# Serum negative-mode metabolites in high-fat-fed adult male mice after maternal high-fat diet in gestation versus control-fed mothers

All offspring in this comparison ate a high-fat diet after weaning. They differ only in the mother's diet: high-fat during gestation then control diet during lactation, or control diet throughout. Adult male serum was profiled by untargeted reversed-phase LC-MS/MS in negative ion mode. The aim is to find lasting serum signatures of the mother's diet during pregnancy.

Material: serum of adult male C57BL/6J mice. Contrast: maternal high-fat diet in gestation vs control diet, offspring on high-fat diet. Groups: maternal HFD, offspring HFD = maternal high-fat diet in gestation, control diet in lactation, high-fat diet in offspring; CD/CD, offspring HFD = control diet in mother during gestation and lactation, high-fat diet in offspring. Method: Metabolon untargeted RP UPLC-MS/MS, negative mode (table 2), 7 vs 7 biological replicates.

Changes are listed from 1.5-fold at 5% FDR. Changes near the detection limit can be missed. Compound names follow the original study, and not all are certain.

Of 307 compounds tested, none was higher and 1 lower in “maternal HFD, offspring HFD” than in “CD/CD, offspring HFD”.

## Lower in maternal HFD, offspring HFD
• 4-Hydroxyphenylpyruvic acid | 3.3×, 7/7 agree

Of 307 metabolites tested in this part of the serum metabolome, only one, 4-hydroxyphenylpyruvic acid, was lower after a maternal high-fat diet in gestation. It is an intermediate of tyrosine breakdown. A single altered metabolite should be treated as tentative.